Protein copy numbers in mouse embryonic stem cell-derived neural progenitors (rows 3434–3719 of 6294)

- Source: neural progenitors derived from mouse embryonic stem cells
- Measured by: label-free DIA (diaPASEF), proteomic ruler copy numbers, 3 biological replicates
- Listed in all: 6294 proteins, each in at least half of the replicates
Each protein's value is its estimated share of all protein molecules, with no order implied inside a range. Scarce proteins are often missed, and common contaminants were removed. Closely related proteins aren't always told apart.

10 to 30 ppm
{"gene": "8030462N17Rik", "name": "RIKEN cDNA 8030462N17 gene"}
{"gene": "Aagab", "name": "Alpha- and gamma-adaptin-binding protein p34"}
{"gene": "Abcd3", "name": "ATP-binding cassette sub-family D member 3"}
{"gene": "Abcf3", "name": "ATP-binding cassette sub-family F member 3"}
{"gene": "Acot1", "name": "Acyl-coenzyme A thioesterase 1"}
{"gene": "Acot8", "name": "Acyl-coenzyme A thioesterase 8"}
{"gene": "Adam10", "name": "Disintegrin and metalloproteinase domain-containing protein 10"}
{"gene": "Aida", "name": "Axin interactor, dorsalization-associated protein"}
{"gene": "Ajuba", "name": "LIM domain-containing protein ajuba"}
{"gene": "Akt1", "name": "RAC-alpha serine/threonine-protein kinase"}
{"gene": "Aldh1a7", "name": "Aldehyde dehydrogenase, cytosolic 1"}
{"gene": "Ampd2", "name": "AMP deaminase 2"}
{"gene": "Ankrd49", "name": "Ankyrin repeat domain-containing protein 49"}
{"gene": "Ap1s2", "name": "AP-1 complex subunit sigma-2"}
{"gene": "Ap3d1", "name": "AP-3 complex subunit delta-1"}
{"gene": "Aqr", "name": "RNA helicase aquarius"}
{"gene": "Arfgap3", "name": "ADP-ribosylation factor GTPase-activating protein 3"}
{"gene": "Armt1", "name": "Damage-control phosphatase ARMT1"}
{"gene": "Arrb1", "name": "Beta-arrestin-1"}
{"gene": "Ass1", "name": "Argininosuccinate synthase"}
{"gene": "Atxn2", "name": "Ataxin-2"}
{"gene": "Atxn3", "name": "Ataxin-3"}
{"gene": "Auh", "name": "Methylglutaconyl-CoA hydratase, mitochondrial"}
{"gene": "Bnip3l", "name": "BCL2/adenovirus E1B 19 kDa protein-interacting protein 3-like"}
{"gene": "Bpgm", "name": "Bisphosphoglycerate mutase"}
{"gene": "Brd2", "name": "Bromodomain-containing protein 2"}
{"gene": "Capn2", "name": "Calpain-2 catalytic subunit"}
{"gene": "Casp2", "name": "Caspase-2"}
{"gene": "Casp9", "name": "Caspase-9"}
{"gene": "Ccdc117", "name": "Coiled-coil domain-containing protein 117"}
{"gene": "Ccdc22", "name": "Coiled-coil domain-containing protein 22"}
{"gene": "Ccdc85c", "name": "Coiled-coil domain-containing protein 85C"}
{"gene": "Ccdc9", "name": "Coiled-coil domain-containing protein 9"}
{"gene": "Ccnb1", "name": "G2/mitotic-specific cyclin-B1"}
{"gene": "Cdc45", "name": "Cell division control protein 45 homolog"}
{"gene": "Cdk5rap3", "name": "CDK5 regulatory subunit-associated protein 3"}
{"gene": "Cdk6", "name": "Cyclin-dependent kinase 6"}
{"gene": "Cdkal1", "name": "Threonylcarbamoyladenosine tRNA methylthiotransferase"}
{"gene": "Cds2", "name": "Phosphatidate cytidylyltransferase 2"}
{"gene": "Ckap2", "name": "Cytoskeleton-associated protein 2"}
{"gene": "Clasp2", "name": "CLIP-associating protein 2"}
{"gene": "Cln5", "name": "Bis(monoacylglycero)phosphate synthase CLN5"}
{"gene": "Clp1", "name": "Polyribonucleotide 5'-hydroxyl-kinase Clp1"}
{"gene": "Cnn2", "name": "Calponin-2"}
{"gene": "Cnot10", "name": "CCR4-NOT transcription complex subunit 10"}
{"gene": "Cnot2", "name": "CCR4-NOT transcription complex subunit 2"}
{"gene": "Cnot4", "name": "CCR4-NOT transcription complex subunit 4"}
{"gene": "Cog6", "name": "Conserved oligomeric Golgi complex subunit 6"}
{"gene": "Col18a1", "name": "Collagen alpha-1(XVIII) chain"}
{"gene": "Coq5", "name": "2-methoxy-6-polyprenyl-1,4-benzoquinol methylase, mitochondrial"}
{"gene": "Cpsf1", "name": "Cleavage and polyadenylation specificity factor subunit 1"}
{"gene": "Cr1l", "name": "Complement component receptor 1-like protein"}
{"gene": "Crbn", "name": "Protein cereblon"}
{"gene": "Cstf2t", "name": "Cleavage stimulation factor subunit 2 tau variant"}
{"gene": "Ctr9", "name": "RNA polymerase-associated protein CTR9 homolog"}
{"gene": "Cttnbp2nl", "name": "CTTNBP2 N-terminal-like protein"}
{"gene": "Ctu2", "name": "Cytoplasmic tRNA 2-thiolation protein 2"}
{"gene": "Cwc22", "name": "Pre-mRNA-splicing factor CWC22 homolog"}
{"gene": "Cwf19l1", "name": "CWF19-like protein 1"}
{"gene": "Dcp1a", "name": "mRNA-decapping enzyme 1A"}
{"gene": "Dcx", "name": "Neuronal migration protein doublecortin"}
{"gene": "Ddx54", "name": "ATP-dependent RNA helicase DDX54"}
{"gene": "Derpc", "name": "Decreased expression in renal and prostate cancer protein"}
{"gene": "Dhx29", "name": "ATP-dependent RNA helicase DHX29"}
{"gene": "Dhx30", "name": "ATP-dependent RNA helicase DHX30"}
{"gene": "Dhx33", "name": "ATP-dependent RNA helicase DHX33"}
{"gene": "Dhx36", "name": "ATP-dependent DNA/RNA helicase DHX36"}
{"gene": "Diaph1", "name": "Protein diaphanous homolog 1"}
{"gene": "Dlg1", "name": "Disks large homolog 1"}
{"gene": "Dnajb12", "name": "DnaJ homolog subfamily B member 12"}
{"gene": "Dnmt3a", "name": "DNA (cytosine-5)-methyltransferase 3A"}
{"gene": "Dnmt3b", "name": "DNA (cytosine-5)-methyltransferase 3B"}
{"gene": "Dph1", "name": "2-(3-amino-3-carboxypropyl)histidine synthase subunit 1"}
{"gene": "DSCC1", "name": "Sister chromatid cohesion protein DCC1"}
{"gene": "Dtd1", "name": "D-aminoacyl-tRNA deacylase 1"}
{"gene": "Dus3l", "name": "tRNA-dihydrouridine(47) synthase [NAD(P)(+)]-like"}
{"gene": "Dync1h1", "name": "Cytoplasmic dynein 1 heavy chain 1"}
{"gene": "Ecpas", "name": "Proteasome adapter and scaffold protein ECM29"}
{"gene": "Ecsit", "name": "Evolutionarily conserved signaling intermediate in Toll pathway, mitochondrial"}
{"gene": "Efnb3", "name": "Ephrin-B3"}
{"gene": "Ehd4", "name": "EH domain-containing protein 4"}
{"gene": "Elmod2", "name": "ELMO domain-containing protein 2"}
{"gene": "Elp6", "name": "Elongator complex protein 6"}
{"gene": "Emc1", "name": "ER membrane protein complex subunit 1"}
{"gene": "Epm2aip1", "name": "EPM2A-interacting protein 1"}
{"gene": "Epn2", "name": "Epsin-2"}
{"gene": "Eral1", "name": "GTPase Era, mitochondrial"}
{"gene": "Eri3", "name": "ERI1 exoribonuclease 3"}
{"gene": "Etfdh", "name": "Electron transfer flavoprotein-ubiquinone oxidoreductase, mitochondrial"}
{"gene": "Etv6", "name": "Transcription factor ETV6"}
{"gene": "Fam169a", "name": "Soluble lamin-associated protein of 75 kDa"}
{"gene": "Fam76b", "name": "Protein FAM76B"}
{"gene": "Fbxo28", "name": "F-box only protein 28"}
{"gene": "Fbxo30", "name": "F-box only protein 30"}
{"gene": "Fbxw8", "name": "F-box/WD repeat-containing protein 8"}
{"gene": "Fibp", "name": "Acidic fibroblast growth factor intracellular-binding protein"}
{"gene": "Fkbp10", "name": "Peptidyl-prolyl cis-trans isomerase FKBP10"}
{"gene": "Flnb", "name": "Filamin-B"}
{"gene": "Fsd1", "name": "Fibronectin type III and SPRY domain-containing protein 1"}
{"gene": "Fzd2", "name": "Frizzled-2"}
{"gene": "Galnt1", "name": "Polypeptide N-acetylgalactosaminyltransferase 1"}
{"gene": "Gdap1l1", "name": "Ganglioside-induced differentiation-associated protein 1-like 1"}
{"gene": "Gemin5", "name": "Gem-associated protein 5"}
{"gene": "Git1", "name": "ARF GTPase-activating protein GIT1"}
{"gene": "Gldc", "name": "Glycine dehydrogenase (decarboxylating), mitochondrial"}
{"gene": "Gmds", "name": "GDP-mannose 4,6 dehydratase"}
{"gene": "Gnpat", "name": "Dihydroxyacetone phosphate acyltransferase"}
{"gene": "Golga2", "name": "Golgin subfamily A member 2"}
{"gene": "Gopc", "name": "Golgi-associated PDZ and coiled-coil motif-containing protein"}
{"gene": "Gpkow", "name": "G-patch domain and KOW motifs-containing protein"}
{"gene": "Grk2", "name": "Beta-adrenergic receptor kinase 1"}
{"gene": "Gstt2", "name": "Glutathione S-transferase theta-2"}
{"gene": "Gtf3c3", "name": "General transcription factor IIIC, polypeptide 3"}
{"gene": "Haus7", "name": "HAUS augmin-like complex subunit 7"}
{"gene": "Haus8", "name": "HAUS augmin-like complex subunit 8"}
{"gene": "Hip1", "name": "Huntingtin-interacting protein 1"}
{"gene": "Hmbox1", "name": "Homeobox-containing protein 1"}
{"gene": "Ift46", "name": "Intraflagellar transport protein 46 homolog"}
{"gene": "Ikbkg", "name": "NF-kappa-B essential modulator"}
{"gene": "Ino80c", "name": "INO80 complex subunit C"}
{"gene": "Ints10", "name": "Integrator complex subunit 10"}
{"gene": "Ints12", "name": "Integrator complex subunit 12"}
{"gene": "IntS13", "name": "Integrator complex subunit 13"}
{"gene": "Iqcb1", "name": "IQ calmodulin-binding motif-containing protein 1"}
{"gene": "Iqce", "name": "IQ domain-containing protein E"}
{"gene": "Irf2bp2", "name": "Interferon regulatory factor 2-binding protein 2"}
{"gene": "Isoc2a", "name": "Isochorismatase domain-containing protein 2A"}
{"gene": "Kif5c", "name": "Kinesin heavy chain isoform 5C"}
{"gene": "Kpna1", "name": "Importin subunit alpha-5"}
{"gene": "Krt8", "name": "Keratin, type II cytoskeletal 8"}
{"gene": "Kti12", "name": "Protein KTI12 homolog"}
{"gene": "Ktn1", "name": "Kinectin"}
{"gene": "Kyat3", "name": "Kynurenine--oxoglutarate transaminase 3"}
{"gene": "L2hgdh", "name": "L-2-hydroxyglutarate dehydrogenase, mitochondrial"}
{"gene": "Lipt2", "name": "Octanoyl-[acyl-carrier-protein]:protein N-octanoyltransferase LIPT2, mitochondrial"}
{"gene": "Mad1l1", "name": "Mitotic spindle assembly checkpoint protein MAD1"}
{"gene": "Maea", "name": "E3 ubiquitin-protein transferase MAEA"}
{"gene": "Maged2", "name": "MAGE family member D2"}
{"gene": "Maip1", "name": "m-AAA protease-interacting protein 1, mitochondrial"}
{"gene": "Mapda", "name": "N6-Methyl-AMP deaminase"}
{"gene": "Mcat", "name": "Malonyl-CoA-acyl carrier protein transacylase, mitochondrial"}
{"gene": "Mccc1", "name": "Methylcrotonoyl-CoA carboxylase subunit alpha, mitochondrial"}
{"gene": "Med17", "name": "Mediator of RNA polymerase II transcription subunit 17"}
{"gene": "Med19", "name": "Mediator of RNA polymerase II transcription subunit 19"}
{"gene": "Meis2/Meis1", "name": "Homeobox protein Meis2"}
{"gene": "Melk", "name": "Maternal embryonic leucine zipper kinase"}
{"gene": "Mgmt", "name": "Methylated-DNA--protein-cysteine methyltransferase"}
{"gene": "Mmut", "name": "Methylmalonyl-CoA mutase, mitochondrial"}
{"gene": "Mpp1", "name": "55 kDa erythrocyte membrane protein"}
{"gene": "Mta3", "name": "Metastasis-associated protein MTA3"}
{"gene": "Myh11/Myh9", "name": "Myosin-11"}
{"gene": "Nck2", "name": "Cytoplasmic protein NCK2"}
{"gene": "Ndufaf4", "name": "NADH dehydrogenase [ubiquinone] 1 alpha subcomplex assembly factor 4"}
{"gene": "Ndufaf5", "name": "Arginine-hydroxylase NDUFAF5, mitochondrial"}
{"gene": "Necap2", "name": "Adaptin ear-binding coat-associated protein 2"}
{"gene": "Nectin2", "name": "Nectin-2"}
{"gene": "Nes", "name": "Nestin"}
{"gene": "Nhlrc2", "name": "NHL repeat-containing protein 2"}
{"gene": "Nkx2-8", "name": "Homeobox protein Nkx-2.8"}
{"gene": "Nme7", "name": "Nucleoside diphosphate kinase homolog 7"}
{"gene": "Nrm", "name": "Nurim"}
{"gene": "Nsd2", "name": "Histone-lysine N-methyltransferase NSD2"}
{"gene": "Nsun5", "name": "28S rRNA (cytosine-C(5))-methyltransferase"}
{"gene": "Numa1", "name": "Nuclear mitotic apparatus protein 1"}
{"gene": "Numb", "name": "Protein numb homolog"}
{"gene": "Nup160", "name": "Nuclear pore complex protein Nup160"}
{"gene": "Nup205", "name": "Nucleoporin 205"}
{"gene": "Nup214", "name": "Nuclear pore complex protein Nup214"}
{"gene": "Opa1", "name": "Dynamin-like GTPase OPA1, mitochondrial"}
{"gene": "Orc3", "name": "Origin recognition complex subunit 3"}
{"gene": "Ostf1", "name": "Osteoclast-stimulating factor 1"}
{"gene": "Paip2b", "name": "Polyadenylate-binding protein-interacting protein 2B"}
{"gene": "Pcca", "name": "Propionyl-CoA carboxylase alpha chain, mitochondrial"}
{"gene": "Pgm1", "name": "Phosphoglucomutase-1"}
{"gene": "Pgm2", "name": "Phosphopentomutase"}
{"gene": "Pgs1", "name": "CDP-diacylglycerol--glycerol-3-phosphate 3-phosphatidyltransferase, mitochondrial"}
{"gene": "Phospho2", "name": "Pyridoxal phosphate phosphatase PHOSPHO2"}
{"gene": "Pigx", "name": "GPI alpha-1,4-mannosyltransferase I, stabilizing subunit"}
{"gene": "Pip4k2b", "name": "Phosphatidylinositol 5-phosphate 4-kinase type-2 beta"}
{"gene": "Plod3", "name": "Multifunctional procollagen lysine hydroxylase and glycosyltransferase LH3"}
{"gene": "Plpp3", "name": "Phospholipid phosphatase 3"}
{"gene": "Pls1/Pls3", "name": "Plastin-1"}
{"gene": "Pnkp", "name": "Bifunctional polynucleotide phosphatase/kinase"}
{"gene": "Pofut2", "name": "GDP-fucose protein O-fucosyltransferase 2"}
{"gene": "Pola1", "name": "DNA polymerase alpha catalytic subunit"}
{"gene": "Polr3c", "name": "DNA-directed RNA polymerase III subunit RPC3"}
{"gene": "Pop5", "name": "Ribonuclease P/MRP protein subunit POP5"}
{"gene": "Ppcs", "name": "Phosphopantothenate--cysteine ligase"}
{"gene": "Ppp1r9b", "name": "Neurabin-2"}
{"gene": "Ppp3ca", "name": "Protein phosphatase 3 catalytic subunit alpha"}
{"gene": "Ppp4r1", "name": "Serine/threonine-protein phosphatase 4 regulatory subunit 1"}
{"gene": "Prcc", "name": "Papillary Renal Cell carcinoma (Translocation-associated)"}
{"gene": "Prcp", "name": "Lysosomal Pro-X carboxypeptidase"}
{"gene": "Prkaa1", "name": "5'-AMP-activated protein kinase catalytic subunit alpha-1"}
{"gene": "Prkci", "name": "Protein kinase C iota type"}
{"gene": "Prodh", "name": "Proline dehydrogenase 1, mitochondrial"}
{"gene": "Prpf18", "name": "Pre-mRNA-splicing factor 18"}
{"gene": "Prpf39", "name": "Pre-mRNA-processing factor 39"}
{"gene": "Ptbp3", "name": "Polypyrimidine tract-binding protein 3"}
{"gene": "Ptcd2", "name": "Pentatricopeptide repeat-containing protein 2, mitochondrial"}
{"gene": "Pter", "name": "N-acetyltaurine hydrolase"}
{"gene": "Ptgr2", "name": "Prostaglandin reductase 2"}
{"gene": "Q80X32", "name": "UPF0461 protein C5orf24 homolog"}
{"gene": "Q922M7", "name": "Ashwin"}
{"gene": "Rad50", "name": "DNA repair protein RAD50"}
{"gene": "Rad51ap1", "name": "RAD51-associated protein 1"}
{"gene": "Ralgps2", "name": "Ras-specific guanine nucleotide-releasing factor RalGPS2"}
{"gene": "Rars2", "name": "Probable arginine--tRNA ligase, mitochondrial"}
{"gene": "Rassf2", "name": "Ras association domain-containing protein 2"}
{"gene": "Rbm5", "name": "RNA-binding protein 5"}
{"gene": "Rhot2", "name": "Mitochondrial Rho GTPase 2"}
{"gene": "Ric8a", "name": "Chaperone Ric-8A"}
{"gene": "Rmnd5a", "name": "E3 ubiquitin-protein ligase RMND5A"}
{"gene": "Rnf220", "name": "E3 ubiquitin-protein ligase Rnf220"}
{"gene": "Rnpep", "name": "Aminopeptidase B"}
{"gene": "Rraga", "name": "Ras-related GTP-binding protein A"}
{"gene": "Rsrc1", "name": "Serine/Arginine-related protein 53"}
{"gene": "Rybp", "name": "RING1 and YY1-binding protein"}
{"gene": "Safb2", "name": "Scaffold attachment factor B2"}
{"gene": "Sapcd2", "name": "Suppressor APC domain-containing protein 2"}
{"gene": "Sart3", "name": "Spliceosome associated factor 3, U4/U6 recycling protein"}
{"gene": "Scaf11", "name": "SR-related CTD-associated factor 11"}
{"gene": "Scrib", "name": "Protein scribble homolog"}
{"gene": "Sdcbp", "name": "Syntenin-1"}
{"gene": "Sdf4", "name": "45 kDa calcium-binding protein"}
{"gene": "Sdhd", "name": "Succinate dehydrogenase [ubiquinone] cytochrome b small subunit, mitochondrial"}
{"gene": "Selenon", "name": "Selenoprotein N"}
{"gene": "Sirt6", "name": "NAD-dependent protein deacylase sirtuin-6"}
{"gene": "Slc16a3", "name": "Monocarboxylate transporter 4"}
{"gene": "Slc35a1", "name": "CMP-sialic acid transporter"}
{"gene": "Slc39a10", "name": "Zinc transporter ZIP10"}
{"gene": "Smarcad1", "name": "SWI/SNF-related matrix-associated actin-dependent regulator of chromatin subfamily A containing DEAD/H box 1"}
{"gene": "Smchd1", "name": "Structural maintenance of chromosomes flexible hinge domain-containing protein 1"}
{"gene": "Smpd1", "name": "Sphingomyelin phosphodiesterase"}
{"gene": "Snx10", "name": "Sorting nexin-10"}
{"gene": "Sort1", "name": "Sortilin"}
{"gene": "Sptbn1", "name": "Spectrin beta chain, non-erythrocytic 1"}
{"gene": "Srfbp1", "name": "Serum response factor-binding protein 1"}
{"gene": "Ssbp3", "name": "Single-stranded DNA-binding protein 3"}
{"gene": "Stat1", "name": "Signal transducer and activator of transcription 1"}
{"gene": "Stk4", "name": "Serine/threonine-protein kinase 4"}
{"gene": "Suv39h2", "name": "Histone-lysine N-methyltransferase SUV39H2"}
{"gene": "Syap1", "name": "Synapse-associated protein 1"}
{"gene": "Taf6l", "name": "TAF6-like RNA polymerase II p300/CBP-associated factor-associated factor 65 kDa subunit 6L"}
{"gene": "Tbc1d13", "name": "TBC1 domain family member 13"}
{"gene": "Tbcd", "name": "Tubulin-specific chaperone D"}
{"gene": "Tead1", "name": "Transcriptional enhancer factor TEF-1"}
{"gene": "Terf2", "name": "Telomeric repeat-binding factor 2"}
{"gene": "Tex30", "name": "Testis-expressed protein 30"}
{"gene": "Tgfbr1", "name": "TGF-beta receptor type-1"}
{"gene": "Tmem161a", "name": "Transmembrane protein 161A"}
{"gene": "Tmem209", "name": "Transmembrane protein 209"}
{"gene": "Tmem214", "name": "Transmembrane protein 214"}
{"gene": "Tor1a", "name": "Torsin-1A"}
{"gene": "Tpd52l1", "name": "Tumor protein D53"}
{"gene": "Tpp1", "name": "Tripeptidyl-peptidase 1"}
{"gene": "Trim71", "name": "E3 ubiquitin-protein ligase TRIM71"}
{"gene": "Trip10", "name": "Cdc42-interacting protein 4"}
{"gene": "Trip6", "name": "Thyroid receptor-interacting protein 6"}
{"gene": "Trmt10a", "name": "tRNA methyltransferase 10 homolog A"}
{"gene": "Trmt61a", "name": "tRNA (adenine(58)-N(1))-methyltransferase catalytic subunit TRMT61A"}
{"gene": "Trub1", "name": "Pseudouridylate synthase TRUB1"}
{"gene": "Uap1", "name": "UDP-N-acetylhexosamine pyrophosphorylase"}
{"gene": "Ubxn4", "name": "UBX domain-containing protein 4"}
{"gene": "Unc119", "name": "Protein unc-119 homolog A"}
{"gene": "Upf3b", "name": "UPF3 regulator of nonsense transcripts homolog B (yeast)"}
{"gene": "Vps26c", "name": "Vacuolar protein sorting-associated protein 26C"}
{"gene": "Wasf1", "name": "Actin-binding protein WASF1"}
{"gene": "Wdr48", "name": "WD repeat-containing protein 48"}
{"gene": "Wdr73", "name": "Integrator complex assembly factor WDR73"}
{"gene": "Wdr75", "name": "WD repeat-containing protein 75"}
{"gene": "Xpa", "name": "DNA repair protein complementing XP-A cells homolog"}
{"gene": "Xpo6", "name": "Exportin-6"}
{"gene": "Xpo7", "name": "Exportin-7"}
{"gene": "Yeats4", "name": "YEATS domain-containing protein 4"}
{"gene": "Yes1", "name": "Tyrosine-protein kinase Yes"}
{"gene": "Yipf3", "name": "Protein YIPF3"}
{"gene": "Yrdc", "name": "Threonylcarbamoyl-AMP synthase"}
{"gene": "Yy1", "name": "Transcriptional repressor protein YY1"}
{"gene": "Zfp266", "name": "Zinc finger protein 266"}
{"gene": "Zfyve19", "name": "Abscission/NoCut checkpoint regulator"}
{"gene": "Zmat3", "name": "Zinc finger matrin-type protein 3"}
{"gene": "Znf346", "name": "Zinc finger protein 346"}
{"gene": "Znf385a", "name": "Zinc finger protein 385A"}
{"gene": "Znf511", "name": "Zinc finger protein 511"}
{"gene": "Zscan21", "name": "Zinc finger and SCAN domain-containing protein 21"}